## Glycine max LOC100819953 – Transcription initiation factor TFIID subunit 15b

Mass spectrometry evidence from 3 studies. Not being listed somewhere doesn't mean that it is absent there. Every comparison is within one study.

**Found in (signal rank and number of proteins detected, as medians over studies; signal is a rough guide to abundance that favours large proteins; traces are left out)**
  seed — #1500 of 3500 (1 study)
  leaf — #2400 of 7200 (1 study)
  alternative protein food — #2100 of 4300 (1 study)